Mitochondrial outer membrane porin (VDAC1), Triticum aestivum

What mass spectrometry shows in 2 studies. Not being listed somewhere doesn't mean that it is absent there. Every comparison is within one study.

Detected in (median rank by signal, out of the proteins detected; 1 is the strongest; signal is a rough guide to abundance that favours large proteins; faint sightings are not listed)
  root	no. 470 of 6100 (1 study)
  wheat flour	no. 1200 of 1900 (1 study)
  sourdough (microbial community with Triticum aestivum)	no. 1600 of 2500 (1 study)